**Sus scrofa BIN1 (Bridging integrator 1) [ENSSSCP00000016660]**

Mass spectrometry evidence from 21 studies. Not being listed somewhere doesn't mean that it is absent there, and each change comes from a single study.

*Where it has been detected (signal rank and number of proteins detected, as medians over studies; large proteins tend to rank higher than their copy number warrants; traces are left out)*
• skeletal muscle	rank 28 of 780 (1 study)
• fermented sausage (Sus scrofa with Lactococcus lactis)	rank 45 of 1900 (1 study)
• longissimus dorsi muscle	rank 93 of 5100 (1 study)
• cerebral cortex	rank 160 of 4600 (1 study)
• skeletal muscle	rank 110 of 1900 (2 studies, 93 to 120)
• caudate nucleus	rank 230 of 5100 (1 study)
• breast	rank 240 of 2200 (1 study)
• peripheral blood mononuclear cells	rank 640 of 2800 (1 study)
• endometrium	rank 870 of 5100 (1 study)
• anterior pituitary cells	rank 990 of 6400 (1 study)
• lung	rank 1300 of 6100 (1 study)
• pancreatic ductal organoids	rank 1700 of 8300 (1 study)
• kidney	rank 1400 of 3300 (1 study)
• airway leukocytes	rank 1300 of 2400 (1 study)
• lung lower lobe	rank 1600 of 3200 (1 study)
• lung upper lobe	rank 1600 of 2900 (1 study)
• jejunum	rank 1800 of 3500 (1 study)
• left ventricle	rank 2100 of 5000 (1 study)
• right atrium	rank 2300 of 5200 (1 study)
• liver	rank 2400 of 5600 (1 study)
• left atrium	rank 2400 of 5200 (1 study)
• right ventricle	rank 2500 of 5000 (1 study)
• ileum	rank 2000 of 3300 (1 study)
• stomach pylorus	rank 2000 of 3000 (1 study)
• pancreas	rank 3100 of 6500 (2 studies, 2500 to 3800)
• lung	rank 2900 of 4600 (1 study)

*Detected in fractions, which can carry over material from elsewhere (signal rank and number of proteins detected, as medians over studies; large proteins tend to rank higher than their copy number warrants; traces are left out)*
• breast, decellularized extracellular matrix	rank 300 of 1300 (1 study)

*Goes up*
• longissimus dorsi muscle of large-body Lijiang pigs | 6 months vs 0 months old, large-body Lijiang pigs | 2.4x (n=3)
• longissimus dorsi muscle of small-body Lijiang pigs | 6 months vs 0 months old, small-body Lijiang pigs | 2.4x (n=3)